**Escherichia coli glmS (Glutamine--fructose-6-phosphate aminotransferase [isomerizing])**

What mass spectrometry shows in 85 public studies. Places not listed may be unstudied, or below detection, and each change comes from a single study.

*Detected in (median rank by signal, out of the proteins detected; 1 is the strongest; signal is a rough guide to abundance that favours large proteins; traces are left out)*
cultured cells (Escherichia coli with Piromyces finnis) [rank 130 of 1600 (1 study)]
cultured cells (Escherichia coli with Eggerthella lenta) [rank 190 of 1300 (1 study)]
cultured cells [rank 240 of 1600 (72 studies, middle half 150 to 330)]
adhered cells [rank 190 of 1000 (1 study)]
cultured cells (Escherichia coli with Escherichia virus T7) [rank 340 of 2700 (1 study)]
biofilm [rank 350 of 2100 (2 studies, 260 to 450)]
cultured cells (Escherichia coli with Escherichia phage hildybeyeler) [rank 410 of 2400 (1 study)]
biofilm (Proteus mirabilis with Escherichia coli) [rank 1200 of 5300 (1 study)]
biofilm (Proteus mirabilis with Escherichia coli with Enterococcus faecalis) [rank 1400 of 5700 (1 study)]
SNU-C5 cells (Homo sapiens with Escherichia coli) [rank 4300 of 9100 (1 study)]

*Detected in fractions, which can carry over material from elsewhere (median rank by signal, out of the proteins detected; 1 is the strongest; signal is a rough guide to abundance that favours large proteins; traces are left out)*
culture medium (Escherichia phage lambda with Escherichia coli) [rank 81 of 1500 (1 study)]
cultured cells, 20S particles [rank 77 of 1100 (1 study)]
cultured cells, soluble fraction [rank 130 of 2100 (1 study)]
cultured cells, 30S ribosomal particles [rank 110 of 1000 (1 study)]
cultured cells, 40S particles [rank 140 of 1000 (1 study)]
cultured cells, soluble high molecular weight fraction [rank 200 of 1800 (1 study)]
cultured cells, Tris-soluble fraction [rank 150 of 830 (1 study)]
cultured cells, inclusion bodies [rank 200 of 1100 (1 study)]
cultured cells, OOPS interphase [rank 200 of 1100 (1 study)]
cultured cells, membrane vesicles [rank 250 of 1500 (1 study)]
cultured cells, membrane vesicles, gradient fraction 8 [rank 310 of 2000 (1 study)]
cultured cells, membrane vesicles, gradient fraction 10 [rank 240 of 1100 (1 study)]
cultured cells, 50S ribosomal particles [rank 220 of 860 (1 study)]
cultured cells, membrane vesicles, gradient fraction 7 [rank 400 of 2000 (1 study)]
cultured cells, membrane vesicles, gradient fraction 11 [rank 430 of 1900 (1 study)]
cultured cells, insoluble fraction [rank 490 of 2000 (2 studies, 460 to 520)]
cultured cells, membranes [rank 520 of 2000 (1 study)]
cultured cells, membrane vesicles, gradient fraction 6 [rank 570 of 2000 (1 study)]

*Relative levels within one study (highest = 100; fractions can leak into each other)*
fractions of cultured cells: membrane vesicles 100, membrane vesicles, gradient fraction 8 96, membrane vesicles, gradient fraction 10 76, membrane vesicles, gradient fraction 7 68, down to membrane vesicles, gradient fraction 3 38
fractions of cultured cells: Tris-soluble fraction 100

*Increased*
periplasmic hGH production (Hbp signal peptide) vs empty vector, in Escherichia coli W3110 Δrha cells carrying a rhamnose-inducible expression vector, grown in LB: 1.8× (n=3)
RNase digestion vs no RNase, in OOPS interphase (protein-RNA adducts) from UV-cross-linked Escherichia coli cells: 1.8× (n=4)
hfq deletion vs wild type, in Escherichia coli K-12 MG1655 cells grown in Gutnick minimal medium and nitrogen-starved for 24 h: 1.3× (n=3)
K4M* strain vs K4e parental strain, in engineered formatotrophic Escherichia coli K4 strains: 1.8× (n=3)
evolved K4Me1 vs K4e parental strain, in engineered formatotrophic Escherichia coli K4 strains: 1.5× (n=3)
glucose plus casamino acids vs glucose only, strain LY177, in Escherichia coli cells grown in M9 minimal medium: 1.5× (n=3)
EPEC-0 infection (2 h) vs uninfected, in human SNU-C5 colorectal cancer cells: 15× (n=2)
EPEC-1 infection (2 h) vs uninfected, in human SNU-C5 colorectal cancer cells: 74× (n=2)
EPEC-2 infection (2 h) vs uninfected, in human SNU-C5 colorectal cancer cells: 58× (n=2)
EPEC-1 TirAA infection (2 h) vs uninfected, in human SNU-C5 colorectal cancer cells: 92× (n=2)

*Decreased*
editing-deficient IleRS vs wild-type IleRS, both with clpB deletion and valine added, in Escherichia coli K-12 cells: 1.6× (n=4)
editing-deficient IleRS vs wild-type IleRS, both with clpB deletion and norvaline added, in Escherichia coli K-12 cells: 1.5× (n=4)
valine added vs no addition, editing-deficient IleRS with clpB deletion, in Escherichia coli K-12 cells: 1.7× (n=4)
valine added vs no addition, editing-deficient IleRS, in Escherichia coli K-12 cells: 1.8× (n=4)
fur deletion vs wild type, anaerobic growth, in uropathogenic Escherichia coli CFT073 cells grown in MOPS glucose minimal medium: 1.7× (n=3)
early stationary phase vs exponential phase, in OOPS interphase (protein-RNA adducts) from UV-cross-linked Escherichia coli K-12 DH5α cells grown in M9LB medium: 1.3× (n=3)
sdsR deletion vs wild type, in Escherichia coli K-12 MG1655 cells grown in Gutnick minimal medium and nitrogen-starved for 24 h: 1.5× (n=3)
recA deletion vs wild type, both treated with ciprofloxacin, in Escherichia coli clinical isolate FI10 cultures in LB medium: 2× (n=6)

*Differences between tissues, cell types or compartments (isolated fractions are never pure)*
Tris/Triton X-100-soluble fraction vs Tris-soluble fraction, in Escherichia coli K-12 MG1655 cells grown in LB to early stationary phase: quantified only in Tris-soluble (n=3)
outer membrane vesicles vs parent whole bacteria, in Escherichia coli cultured cells: 3.4× lower (n=3)